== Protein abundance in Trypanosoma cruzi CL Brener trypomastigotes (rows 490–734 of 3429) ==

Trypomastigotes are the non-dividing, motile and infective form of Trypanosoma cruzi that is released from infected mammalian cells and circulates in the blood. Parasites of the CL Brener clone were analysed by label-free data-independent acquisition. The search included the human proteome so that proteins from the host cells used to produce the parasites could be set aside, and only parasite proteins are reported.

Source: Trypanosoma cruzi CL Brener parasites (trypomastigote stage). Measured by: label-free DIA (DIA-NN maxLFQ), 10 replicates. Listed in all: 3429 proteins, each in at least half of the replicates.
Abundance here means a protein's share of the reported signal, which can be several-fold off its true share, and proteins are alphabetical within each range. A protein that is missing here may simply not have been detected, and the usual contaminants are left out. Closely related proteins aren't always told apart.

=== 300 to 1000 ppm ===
{"gene": "RPL18", "protein": "Large ribosomal subunit protein eL18"}
{"gene": "Tc00.1047053503487.70", "protein": "Inhibitor of apoptosis-promoting Bax1"}
{"gene": "Tc00.1047053503541.40", "protein": "Uncharacterized protein"}
{"gene": "Tc00.1047053503939.120", "protein": "RING-type domain-containing protein"}
{"gene": "Tc00.1047053504153.360", "protein": "Succinyl-CoA:3-ketoacid-coenzyme A transferase"}
{"gene": "Tc00.1047053504427.250", "protein": "Ubiquitin-activating enzyme E1, putative"}
{"gene": "Tc00.1047053505193.100", "protein": "Methyltransferase domain containing protein"}
{"gene": "Tc00.1047053505763.10", "protein": "Proton motive ATPase 1, putative"}
{"gene": "Tc00.1047053505807.140", "protein": "Protein YIPF"}
{"gene": "Tc00.1047053505843.20", "protein": "60S ribosomal protein L6, putative"}
{"gene": "Tc00.1047053506167.40", "protein": "Proteasome subunit alpha type"}
{"gene": "Tc00.1047053506405.140", "protein": "Transmembrane 9 superfamily member"}
{"gene": "Tc00.1047053506425.40", "protein": "TOG domain-containing protein"}
{"gene": "Tc00.1047053506559.200", "protein": "Thioredoxin, putative"}
{"gene": "Tc00.1047053506563.210", "protein": "Calpain-like cysteine peptidase, putative"}
{"gene": "Tc00.1047053506629.200", "protein": "acireductone dioxygenase (Fe(2+)-requiring)"}
{"gene": "Tc00.1047053506839.70", "protein": "NADH dehydrogenase, putative"}
{"gene": "Tc00.1047053506857.90", "protein": "Proteasome regulatory ATPase subunit 1, putative"}
{"gene": "Tc00.1047053506859.20", "protein": "Proteasome regulatory ATPase subunit 5, putative"}
{"gene": "Tc00.1047053506945.320", "protein": "Uncharacterized protein"}
{"gene": "Tc00.1047053507031.29", "protein": "Nucleosome assembly protein, putative"}
{"gene": "Tc00.1047053507063.70", "protein": "Trans-sialidase, putative"}
{"gene": "Tc00.1047053507603.40", "protein": "Proteasome subunit beta"}
{"gene": "Tc00.1047053507611.10", "protein": "Retrotransposon hot spot (RHS) protein, putative"}
{"gene": "Tc00.1047053507611.310", "protein": "Eukaryotic translation initiation factor 3 subunit 8, putative"}
{"gene": "Tc00.1047053507801.179", "protein": "Vesicle-associated membrane protein, putative"}
{"gene": "Tc00.1047053507923.10", "protein": "L-threonine 3-dehydrogenase, putative"}
{"gene": "Tc00.1047053508139.240", "protein": "Trans-sialidase, putative"}
{"gene": "Tc00.1047053508153.60", "protein": "Aminopeptidase"}
{"gene": "Tc00.1047053508265.100", "protein": "C2 domain-containing protein"}
{"gene": "Tc00.1047053508277.100", "protein": "Phosphodiesterase"}
{"gene": "Tc00.1047053508301.20", "protein": "Mitochondrial processing peptidase, beta subunit, putative"}
{"gene": "Tc00.1047053508321.40", "protein": "Tripartite attachment complex protein 102"}
{"gene": "Tc00.1047053508461.550", "protein": "Uncharacterized protein"}
{"gene": "Tc00.1047053508547.180", "protein": "MPN domain-containing protein"}
{"gene": "Tc00.1047053508651.20", "protein": "Cytochrome c oxidase subunit 10, putative"}
{"gene": "Tc00.1047053508689.20", "protein": "RRM domain-containing protein"}
{"gene": "Tc00.1047053508719.40", "protein": "Kinetoplast DNA-associated protein, putative"}
{"gene": "Tc00.1047053508817.130", "protein": "carbonic anhydrase"}
{"gene": "Tc00.1047053508827.40", "protein": "Acyl-CoA dehydrogenase, putative"}
{"gene": "Tc00.1047053508873.420", "protein": "Present in the outer mitochondrial membrane proteome 10"}
{"gene": "Tc00.1047053509351.4", "protein": "Large ribosomal subunit protein eL38"}
{"gene": "Tc00.1047053509761.10", "protein": "FACT complex subunit"}
{"gene": "Tc00.1047053509939.19", "protein": "Uncharacterized protein"}
{"gene": "Tc00.1047053509965.370", "protein": "Adenosine kinase"}
{"gene": "Tc00.1047053510187.70", "protein": "Tyrosine aminotransferase, putative"}
{"gene": "Tc00.1047053510257.60", "protein": "3-ketoacyl-CoA reductase"}
{"gene": "Tc00.1047053510359.330", "protein": "MSP domain-containing protein"}
{"gene": "Tc00.1047053510943.50", "protein": "Multifunctional fusion protein"}
{"gene": "Tc00.1047053511229.110", "protein": "glycine--tRNA ligase"}
{"gene": "Tc00.1047053511237.10", "protein": "Thimet oligopeptidase, putative"}
{"gene": "Tc00.1047053511263.9", "protein": "Heat shock protein, putative"}
{"gene": "Tc00.1047053511671.60", "protein": "Surface antigen 2 (CA-2), putative"}
{"gene": "Tc00.1047053511803.40", "protein": "CS domain-containing protein"}
{"gene": "Tc00.1047053511807.290", "protein": "SEP domain-containing protein"}

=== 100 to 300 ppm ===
{"gene name": "GMPR", "name": "GMP reductase"}
{"gene name": "PA45-A", "name": "Proline racemase A"}
{"gene name": "Tc00.1047053404001.20", "name": "DUF7623 domain-containing protein"}
{"gene name": "Tc00.1047053453917.9", "name": "Uncharacterized protein"}
{"gene name": "Tc00.1047053503453.40", "name": "60S ribosomal protein L30, putative"}
{"gene name": "Tc00.1047053503559.109", "name": "Electron transfer flavoprotein subunit alpha"}
{"gene name": "Tc00.1047053503575.50", "name": "Fatty acyl CoA synthetase, putative"}
{"gene name": "Tc00.1047053503781.70", "name": "Proteasome subunit beta"}
{"gene name": "Tc00.1047053503791.30", "name": "Cytochrome-c oxidase"}
{"gene name": "Tc00.1047053503815.10", "name": "Alkylglycerone-phosphate synthase"}
{"gene name": "Tc00.1047053503819.30", "name": "protein-synthesizing GTPase"}
{"gene name": "Tc00.1047053503849.80", "name": "fumarate reductase (NADH)"}
{"gene name": "Tc00.1047053503899.130", "name": "Glutathione peroxidase"}
{"gene name": "Tc00.1047053503911.30", "name": "ARMET C-terminal domain-containing protein"}
{"gene name": "Tc00.1047053503955.40", "name": "Trans-sialidase, putative"}
{"gene name": "Tc00.1047053504003.60", "name": "T-complex protein 1 subunit gamma"}
{"gene name": "Tc00.1047053504013.40", "name": "serine O-acetyltransferase"}
{"gene name": "Tc00.1047053504013.60", "name": "Regulatory subunit of protein kinase a-like protein, putative"}
{"gene name": "Tc00.1047053504045.80", "name": "DNA/pantothenate metabolism flavoprotein C-terminal domain-containing protein"}
{"gene name": "Tc00.1047053504057.40", "name": "NAD-dependent epimerase/dehydratase domain-containing protein"}
{"gene name": "Tc00.1047053504105.150", "name": "Importin beta-1 subunit, putative"}
{"gene name": "Tc00.1047053504109.200", "name": "Retrotransposon hot spot (RHS) protein, putative"}
{"gene name": "Tc00.1047053504113.20", "name": "MYH7B protein, putative"}
{"gene name": "Tc00.1047053504157.10", "name": "Heterogeneous nuclear ribonucleoprotein H/F, putative"}
{"gene name": "Tc00.1047053504433.10", "name": "ADP-ribosylation factor-like protein 3"}
{"gene name": "Tc00.1047053504557.10", "name": "Hexosyltransferase"}
{"gene name": "Tc00.1047053504741.20", "name": "Obg-like ATPase 1"}
{"gene name": "Tc00.1047053505945.20", "name": "Ribonuclease mar1, putative"}
{"gene name": "Tc00.1047053505983.20", "name": "Nucleosome assembly protein-like protein, putative"}
{"gene name": "Tc00.1047053505999.100", "name": "Phosphoglycerate kinase"}
{"gene name": "Tc00.1047053506125.20", "name": "BAR domain-containing protein"}
{"gene name": "Tc00.1047053506127.110", "name": "Eukaryotic peptide chain release factor subunit 1"}
{"gene name": "Tc00.1047053506195.120", "name": "Alpha-mannosidase"}
{"gene name": "Tc00.1047053506195.290", "name": "DUF1479 domain-containing protein"}
{"gene name": "Tc00.1047053506211.70", "name": "RNA-binding protein, putative"}
{"gene name": "Tc00.1047053506235.20", "name": "RESC1/2 CYTH-like domain-containing protein"}
{"gene name": "Tc00.1047053506239.30", "name": "Lectin, putative"}
{"gene name": "Tc00.1047053506241.100", "name": "60S ribosomal protein L32, putative"}
{"gene name": "Tc00.1047053506249.70", "name": "ABC transporter, putative"}
{"gene name": "Tc00.1047053506289.40", "name": "Uncharacterized protein"}
{"gene name": "Tc00.1047053506289.80", "name": "Ras-related protein Rab"}
{"gene name": "Tc00.1047053506297.150", "name": "40S ribosomal protein S5, putative"}
{"gene name": "Tc00.1047053506301.11", "name": "Heat shock protein, putative"}
{"gene name": "Tc00.1047053506321.280", "name": "Uncharacterized protein"}
{"gene name": "Tc00.1047053506405.10", "name": "Phosphomannomutase-like protein, putative"}
{"gene name": "Tc00.1047053506421.10", "name": "Retrotransposon hot spot (RHS) protein, putative"}
{"gene name": "Tc00.1047053506435.410", "name": "uracil phosphoribosyltransferase"}
{"gene name": "Tc00.1047053506445.110", "name": "Nucleobase transporter, putative"}
{"gene name": "Tc00.1047053506481.20", "name": "Uncharacterized protein"}
{"gene name": "Tc00.1047053506525.130", "name": "Mitochondrial carrier protein, putative"}
{"gene name": "Tc00.1047053506551.10", "name": "Nodulin-like domain-containing protein"}
{"gene name": "Tc00.1047053506563.100", "name": "Nucleosome assembly protein"}
{"gene name": "Tc00.1047053506577.120", "name": "Delta(24(24(1)))-sterol reductase"}
{"gene name": "Tc00.1047053506577.54", "name": "60S ribosomal protein L6"}
{"gene name": "Tc00.1047053506621.30", "name": "Ribonucleoside-diphosphate reductase small chain, putative"}
{"gene name": "Tc00.1047053506721.30", "name": "Calpain-like cysteine peptidase, putative"}
{"gene name": "Tc00.1047053506737.70", "name": "Ubiquitin-like protein, putative"}
{"gene name": "Tc00.1047053506739.50", "name": "Heat shock protein HslVU, ATPase subunit HslU, putative"}
{"gene name": "Tc00.1047053506781.50", "name": "Dispersed gene family protein 1 (DGF-1), putative"}
{"gene name": "Tc00.1047053506797.110", "name": "Uncharacterized protein"}
{"gene name": "Tc00.1047053506829.110", "name": "Fatty acyl CoA synthetase 2, putative"}
{"gene name": "Tc00.1047053506831.70", "name": "glutamate--tRNA ligase"}
{"gene name": "Tc00.1047053506839.30", "name": "Paraflagellar rod component"}
{"gene name": "Tc00.1047053506855.140", "name": "Vesicule-associated membrane protein, putative"}
{"gene name": "Tc00.1047053506885.340", "name": "Mitochondrial import receptor subunit"}
{"gene name": "Tc00.1047053506885.400", "name": "peptidylprolyl isomerase"}
{"gene name": "Tc00.1047053506885.410", "name": "Uncharacterized protein"}
{"gene name": "Tc00.1047053506925.14", "name": "Protein G4"}
{"gene name": "Tc00.1047053506925.150", "name": "Protein phosphatase, putative"}
{"gene name": "Tc00.1047053506959.90", "name": "3-hydroxyacyl-CoA dehydrogenase"}
{"gene name": "Tc00.1047053506963.14", "name": "Ribosomal protein S27, putative"}
{"gene name": "Tc00.1047053506979.50", "name": "GMP phosphodiesterase delta subunit domain-containing protein"}
{"gene name": "Tc00.1047053507537.30", "name": "cysteine--tRNA ligase"}
{"gene name": "Tc00.1047053507603.260", "name": "Cysteine peptidase, putative"}
{"gene name": "Tc00.1047053507615.19", "name": "Microtubule-associated protein Gb4, putative"}
{"gene name": "Tc00.1047053507709.90", "name": "Delta(24(24(1)))-sterol reductase"}
{"gene name": "Tc00.1047053507711.100", "name": "Procyclic form surface glycoprotein, putative"}
{"gene name": "Tc00.1047053507723.100", "name": "Cytochrome c oxidase subunit IX, putative"}
{"gene name": "Tc00.1047053507787.100", "name": "Glutamate--cysteine ligase"}
{"gene name": "Tc00.1047053507787.80", "name": "Paraflagellar rod component"}
{"gene name": "Tc00.1047053507867.70", "name": "Prefoldin subunit, putative"}
{"gene name": "Tc00.1047053507949.250", "name": "Uncharacterized protein"}
{"gene name": "Tc00.1047053508137.30", "name": "Ubiquitin-conjugating enzyme E2, putative"}
{"gene name": "Tc00.1047053508153.1050", "name": "ATP-dependent DEAD/H RNA helicase"}
{"gene name": "Tc00.1047053508153.400", "name": "non-specific serine/threonine protein kinase"}
{"gene name": "Tc00.1047053508169.69", "name": "peptidylprolyl isomerase"}
{"gene name": "Tc00.1047053508173.264", "name": "Peripherally associated"}
{"gene name": "Tc00.1047053508177.10", "name": "Cilia- and flagella-associated protein 52"}
{"gene name": "Tc00.1047053508209.110", "name": "Acyl-ACP thioesterase-like C-terminal domain-containing protein"}
{"gene name": "Tc00.1047053508257.110", "name": "TPR protein"}
{"gene name": "Tc00.1047053508257.150", "name": "Small nuclear ribonucleoprotein Sm D3"}
{"gene name": "Tc00.1047053508269.10", "name": "Uncharacterized protein"}
{"gene name": "Tc00.1047053508277.150", "name": "DNA sliding clamp PCNA"}
{"gene name": "Tc00.1047053508277.160", "name": "glutamine--tRNA ligase"}
{"gene name": "Tc00.1047053508307.70", "name": "Uncharacterized protein"}
{"gene name": "Tc00.1047053508323.9", "name": "Farnesyl pyrophosphate synthase, putative"}
{"gene name": "Tc00.1047053508355.320", "name": "arginine--tRNA ligase"}
{"gene name": "Tc00.1047053508409.320", "name": "Uncharacterized protein"}
{"gene name": "Tc00.1047053508457.20", "name": "Heat shock protein 70 (Hsp70)"}
{"gene name": "Tc00.1047053508461.280", "name": "Protein kinase A catalytic subunit isoform 2, putative"}
{"gene name": "Tc00.1047053508473.10", "name": "Retrotransposon hot spot (RHS) protein, putative"}
{"gene name": "Tc00.1047053508535.10", "name": "fumarate reductase (NADH)"}
{"gene name": "Tc00.1047053508567.40", "name": "NAD(P)-binding domain-containing protein"}
{"gene name": "Tc00.1047053508569.90", "name": "RRM domain-containing protein"}
{"gene name": "Tc00.1047053508641.220", "name": "Hexosyltransferase"}
{"gene name": "Tc00.1047053508693.80", "name": "RuvB-like helicase"}
{"gene name": "Tc00.1047053508707.90", "name": "Proteasome regulatory non-ATPase subunit 7, putative"}
{"gene name": "Tc00.1047053508717.30", "name": "ribose-phosphate diphosphokinase"}
{"gene name": "Tc00.1047053508807.10", "name": "ATP-dependent Clp protease subunit, heat shock protein 100, putative"}
{"gene name": "Tc00.1047053508837.74", "name": "Small GTP-binding protein Rab18, putative"}
{"gene name": "Tc00.1047053508897.110", "name": "peptidylprolyl isomerase"}
{"gene name": "Tc00.1047053508961.70", "name": "Uncharacterized protein"}
{"gene name": "Tc00.1047053508971.40", "name": "Acetylornithine deacetylase-like, putative"}
{"gene name": "Tc00.1047053508989.9", "name": "Nucleoside phosphorylase, putative"}
{"gene name": "Tc00.1047053509011.20", "name": "DNA-directed RNA polymerase subunit"}
{"gene name": "Tc00.1047053509057.20", "name": "Importin subunit alpha"}
{"gene name": "Tc00.1047053509065.160", "name": "Eukaryotic translation initiation factor 3 subunit 7-like protein, putative"}
{"gene name": "Tc00.1047053509149.60", "name": "60S ribosomal protein L19, putative"}
{"gene name": "Tc00.1047053509151.140", "name": "60S ribosomal protein L23a, putative"}
{"gene name": "Tc00.1047053509153.90", "name": "Bifunctional dihydrofolate reductase-thymidylate synthase"}
{"gene name": "Tc00.1047053509157.120", "name": "Uncharacterized protein"}
{"gene name": "Tc00.1047053509167.100", "name": "Valine--tRNA ligase, mitochondrial"}
{"gene name": "Tc00.1047053509167.190", "name": "Protein kinase-like protein, putative"}
{"gene name": "Tc00.1047053509207.50", "name": "tRNA-binding domain-containing protein"}
{"gene name": "Tc00.1047053509213.40", "name": "Kinetoplast DNA-associated protein"}
{"gene name": "Tc00.1047053509229.80", "name": "Mitochondrial processing peptidase alpha subunit, putative"}
{"gene name": "Tc00.1047053509247.30", "name": "CCR4-NOT transcription complex subunit 1"}
{"gene name": "Tc00.1047053509247.50", "name": "methionine--tRNA ligase"}
{"gene name": "Tc00.1047053509353.60", "name": "Calmodulin, putative"}
{"gene name": "Tc00.1047053509461.60", "name": "Mitochondrial RNA binding protein, putative"}
{"gene name": "Tc00.1047053509607.70", "name": "non-specific serine/threonine protein kinase"}
{"gene name": "Tc00.1047053509701.10", "name": "Trifunctional enzyme alpha subunit, mitochondrial-like protein, putative"}
{"gene name": "Tc00.1047053509797.40", "name": "isoleucine--tRNA ligase"}
{"gene name": "Tc00.1047053509831.36", "name": "Mitochondrial RNA binding protein 1, putative"}
{"gene name": "Tc00.1047053509965.220", "name": "Succinate dehydrogenase subunit"}
{"gene name": "Tc00.1047053509965.290", "name": "p22 protein, putative"}
{"gene name": "Tc00.1047053510029.30", "name": "CNH domain-containing protein"}
{"gene name": "Tc00.1047053510055.50", "name": "FHA domain-containing protein"}
{"gene name": "Tc00.1047053510101.30", "name": "60S ribosomal protein L28, putative"}
{"gene name": "Tc00.1047053510101.350", "name": "Uncharacterized protein"}
{"gene name": "Tc00.1047053510105.170", "name": "Acetyltransferase component of pyruvate dehydrogenase complex"}
{"gene name": "Tc00.1047053510165.10", "name": "Heat shock protein DnaJ, putative"}
{"gene name": "Tc00.1047053510187.270", "name": "COP-coated vesicle membrane protein erv25, putative"}
{"gene name": "Tc00.1047053510187.480", "name": "Phosphomannomutase"}
{"gene name": "Tc00.1047053510285.60", "name": "2-methoxy-6-polyprenyl-1,4-benzoquinol methylase, mitochondrial"}
{"gene name": "Tc00.1047053510339.80", "name": "Uncharacterized protein"}
{"gene name": "Tc00.1047053510477.100", "name": "Mucin-associated surface protein (MASP), putative"}
{"gene name": "Tc00.1047053510531.54", "name": "Small nuclear ribonucleoprotein, putative"}
{"gene name": "Tc00.1047053510609.20", "name": "Uncharacterized protein"}
{"gene name": "Tc00.1047053510629.440", "name": "Uncharacterized protein"}
{"gene name": "Tc00.1047053510661.90", "name": "Probable eukaryotic initiation factor 4A"}
{"gene name": "Tc00.1047053510663.19", "name": "60S ribosomal subunit protein L31, putative"}
{"gene name": "Tc00.1047053510717.30", "name": "oxoglutarate dehydrogenase (succinyl-transferring)"}
{"gene name": "Tc00.1047053510729.100", "name": "Uncharacterized protein"}
{"gene name": "Tc00.1047053510729.220", "name": "C3H1-type domain-containing protein"}
{"gene name": "Tc00.1047053510733.50", "name": "Uncharacterized protein"}
{"gene name": "Tc00.1047053510765.30", "name": "COP-coated vesicle membrane protein gp25L, putative"}
{"gene name": "Tc00.1047053510777.20", "name": "aspartate--tRNA ligase"}
{"gene name": "Tc00.1047053510797.10", "name": "2-oxoglutarate dehydrogenase subunit, putative"}
{"gene name": "Tc00.1047053510797.30", "name": "EF-hand domain-containing family member C2"}
{"gene name": "Tc00.1047053510873.10", "name": "NAD(P)-dependent steroid dehydrogenase protein, putative"}
{"gene name": "Tc00.1047053510955.40", "name": "Sperm-associated antigen 6"}
{"gene name": "Tc00.1047053511003.60", "name": "Thiolase protein-like protein"}
{"gene name": "Tc00.1047053511151.90", "name": "Glycerol-3-phosphate dehydrogenase"}
{"gene name": "Tc00.1047053511211.20", "name": "Coatomer subunit gamma"}
{"gene name": "Tc00.1047053511211.220", "name": "Heat shock protein 70, putative"}
{"gene name": "Tc00.1047053511239.49", "name": "Adenosine 5'-monophosphoramidase, putative"}
{"gene name": "Tc00.1047053511279.60", "name": "Glucosidase II subunit alpha"}
{"gene name": "Tc00.1047053511281.40", "name": "Diphosphomevalonate decarboxylase"}
{"gene name": "Tc00.1047053511281.60", "name": "Pyruvate kinase"}
{"gene name": "Tc00.1047053511287.150", "name": "Fibrillarin, putative"}
{"gene name": "Tc00.1047053511287.160", "name": "Uncharacterized protein"}
{"gene name": "Tc00.1047053511303.60", "name": "Translation initiation factor, putative"}
{"gene name": "Tc00.1047053511353.50", "name": "Uncharacterized protein"}
{"gene name": "Tc00.1047053511367.340", "name": "Mitochondrial processing peptidase alpha subunit, putative"}
{"gene name": "Tc00.1047053511389.150", "name": "Thiolase protein-like protein, putative"}
{"gene name": "Tc00.1047053511391.200", "name": "Pitrilysin-like metalloprotease, putative"}
{"gene name": "Tc00.1047053511409.10", "name": "LsmAD domain-containing protein"}
{"gene name": "Tc00.1047053511421.200", "name": "ARM-like helical domain-containing protein"}
{"gene name": "Tc00.1047053511483.40", "name": "Prefoldin subunit 2, putative"}
{"gene name": "Tc00.1047053511529.160", "name": "3-hydroxyisobutyryl-CoA hydrolase"}
{"gene name": "Tc00.1047053511531.40", "name": "T-complex protein 1 subunit alpha"}
{"gene name": "Tc00.1047053511647.4", "name": "carbamoyl-phosphate synthase (ammonia)"}
{"gene name": "Tc00.1047053511727.190", "name": "PTBP1-like RNA recognition motif 2 domain-containing protein"}
{"gene name": "Tc00.1047053511807.110", "name": "GMP synthase (glutamine-hydrolyzing)"}
{"gene name": "Tc00.1047053511809.130", "name": "40S ribosomal protein S15, putative"}
{"gene name": "Tc00.1047053511817.40", "name": "NADH-cytochrome b5 reductase"}
{"gene name": "Tc00.1047053511825.220", "name": "Alanine--tRNA ligase"}
{"gene name": "Tc00.1047053511865.10", "name": "Flagellar attachment zone protein 1 conserved domain-containing protein"}
{"gene name": "Tc00.1047053511909.40", "name": "Succinate dehydrogenase [ubiquinone] flavoprotein subunit, mitochondrial"}